Rattus norvegicus Lrrn4 – Leucine rich repeat neuronal 4

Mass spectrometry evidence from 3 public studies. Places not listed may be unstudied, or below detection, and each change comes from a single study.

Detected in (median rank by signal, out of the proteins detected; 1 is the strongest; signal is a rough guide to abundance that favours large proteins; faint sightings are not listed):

* Sertoli cells  #330 of 4400 (1 study)
* astrocytes  #1200 of 3700 (1 study)
* spermatids  #1900 of 4200 (1 study)
* spermatocytes  #2100 of 4300 (1 study)
* right atrium  #3300 of 5700 (1 study)
* left atrium  #3400 of 5600 (1 study)

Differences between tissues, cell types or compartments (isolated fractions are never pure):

* left atrium vs left ventricle — heart tissue of rats — quantified only in left atrium (n=3)